## Polar metabolites in postmortem cerebral cortex of typically developing human males (HILIC negative mode)

Frozen postmortem cerebral cortex from typically developing adult males was obtained from a brain repository, powdered under liquid nitrogen and extracted with 80% methanol. Polar metabolites, including organic acids and nucleotides, were measured by HILIC LC-MS with negative-mode electrospray. These donors served as the comparison group for a study of Fragile X syndrome.

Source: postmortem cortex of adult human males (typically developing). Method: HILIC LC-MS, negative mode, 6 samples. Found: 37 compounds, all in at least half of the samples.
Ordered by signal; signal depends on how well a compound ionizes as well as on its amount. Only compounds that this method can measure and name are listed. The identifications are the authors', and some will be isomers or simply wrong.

* N-Acetylaspartic acid
* Lactic acid
* Glutamic acid
* Gluconic acid
* Malic acid
* Uric acid
* Citric acid
* Isocitric acid
* Succinic acid
* Methylmalonic acid
* Glucosamine 6-phosphate
* Uracil
* AMP
* Uridine
* Fumaric acid
* ADP
* Guanosine
* Glycerol 3-phosphate
* Xanthosine
* 3-Phosphoglyceric acid
* Sedoheptulose
* NADH
* Glycerol
* Itaconic acid
* Xylose
* ATP
* UMP
* CMP
* Phosphoenolpyruvic acid
* UDP
* cAMP
* Pyruvic acid
* Orotic acid
* CDP
* UTP
* Adenosine
* CTP | seen in 4 of 6

N-acetylaspartate, a metabolite made mainly in neurons, gives the strongest signal, followed by lactate and glutamate, as expected for cortex. The high lactate and the ordering AMP > ADP > ATP are consistent with glycolysis and nucleotide breakdown continuing after death.